Title: STE20/SPS1-related proline-alanine-rich protein kinase (Stk39), Rattus norvegicus [O88506]

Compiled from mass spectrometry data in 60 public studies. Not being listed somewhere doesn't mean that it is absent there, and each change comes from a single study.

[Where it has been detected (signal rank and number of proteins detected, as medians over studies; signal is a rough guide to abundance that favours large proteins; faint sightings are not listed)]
- submandibular gland: no. 360 of 4700 (1 study)
- trigeminal ganglion: no. 770 of 4800 (1 study)
- testis: no. 660 of 3000 (4 studies, 620 to 920)
- spinal cord: no. 1000 of 5500 (4 studies, 700 to 1400)
- neurointermediate lobe of pituitary: no. 1400 of 7400 (2 studies, 1000 to 1700)
- spermatids: no. 1000 of 4200 (1 study)
- brain: no. 1100 of 3200 (9 studies, middle half 870 to 1400)
- right atrium: no. 1500 of 5700 (1 study)
- spermatocytes: no. 1300 of 4300 (1 study)
- left atrium: no. 1500 of 5600 (1 study)
- left ventricle: no. 1600 of 5400 (1 study)
- lateral septum: no. 1400 of 3800 (1 study)
- prostate: no. 1400 of 3900 (1 study)
- right ventricle: no. 1700 of 5300 (1 study)
- neocortex: no. 1300 of 3300 (1 study)
- NR8383 cells: no. 2100 of 6000 (1 study)
- spleen: no. 1500 of 2600 (1 study)
- nucleus accumbens: no. 2200 of 5900 (2 studies, 1700 to 2700)
- kidney: no. 2100 of 5100 (5 studies, 1300 to 5000)
- hippocampus: no. 2000 of 4400 (9 studies, middle half 1500 to 2500)
- INS-1E cells: no. 3100 of 10000 (1 study)
- heart left ventricle: no. 1800 of 3300 (3 studies, 1600 to 2200)
- cardiomyocytes: no. 1900 of 3500 (2 studies, 980 to 2800)
- medial amygdala: no. 2400 of 4500 (1 study)
- oligodendrocyte precursor cells: no. 2200 of 3400 (1 study)
- frontal cortex: no. 2800 of 5800 (2 studies, 2600 to 3000)
- heart: no. 2500 of 4500 (6 studies, 1500 to 4000)
- cerebellar white matter: no. 2600 of 4900 (1 study)
- Sertoli cells: no. 2500 of 4400 (1 study)
- lung: no. 3200 of 6400 (2 studies, 1400 to 4900)
- primitive heart tube: no. 3400 of 7100 (1 study)
- cortical neurons: no. 2900 of 4700 (1 study)
- bone marrow mesenchymal stromal cells: no. 3700 of 7300 (1 study)
- medial prefrontal cortex: no. 3000 of 4500 (1 study)
- INS-1 cells: no. 3300 of 5000 (1 study)

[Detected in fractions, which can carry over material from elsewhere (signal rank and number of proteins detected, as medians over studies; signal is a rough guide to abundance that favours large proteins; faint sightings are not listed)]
- INS-1E cells, cytoplasm: no. 1400 of 6800 (1 study)

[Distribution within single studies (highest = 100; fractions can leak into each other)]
- testis 100, brain 54, spleen 21, lung 20, down to skeletal muscle 16
- testis 100, kidney 35, lung 25
- fractions of INS-1E cells: cytoplasm 100, whole 30, nucleus 3, membranes 2

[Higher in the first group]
- 3 days of differentiation vs undifferentiated myoblasts — membrane-enriched fraction of rat L6 myoblast cell line differentiated into myotubes — 1.5× (n=3)
- 7-day myotubes vs undifferentiated myoblasts — membrane-enriched fraction of rat L6 myoblast cell line differentiated into myotubes — 1.9× (n=3)

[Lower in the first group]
- angiotumoroid (tumor cells plus microvascular fragments) vs tumor cell spheroid — angiotumoroids of primary rat breast tumor cells co-cultured with adipose-derived microvascular fragments in low-attachment culture vs spheroids of primary rat breast tumor cells grown in low-attachment culture — 2.5× (n=4)
- Rbm20 knockout vs wild type — ventricular heart tissue of 3-week-old rats — 2.3× (n=8)

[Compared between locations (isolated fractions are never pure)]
- synaptic vesicle fraction vs synaptosome fraction — Rattus norvegicus brain — 3.5× lower (n=3)
- brain vs liver — Rattus norvegicus — quantified only in brain (n=3)
- cytoplasm vs total lysate — Rattus norvegicus INS-1E cells — 2.5× higher (n=3)
- membrane fraction vs total lysate — Rattus norvegicus INS-1E cells — 16× lower (n=3)
- nucleus vs total lysate — Rattus norvegicus INS-1E cells — 10× lower (n=3)
- liver vs brain — Rattus norvegicus — quantified only in brain (n=8, technical repeats)
- lung vs kidney — Rattus norvegicus — 1.5× lower (n=4)
- testis vs liver, both fresh frozen — Rattus norvegicus — quantified only in testis frozen (n=4)
- testis vs kidney — Rattus norvegicus — 2.9× higher (n=4)

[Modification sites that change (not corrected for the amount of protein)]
- S379 phosphorylation (O88506): hyperosmotic stress vs untreated — differentiated rat L6 myotubes — 5.2× higher (n=3)
- S380 phosphorylation (O88506): hyperosmotic stress vs untreated — differentiated rat L6 myotubes — 5.9× higher (n=3)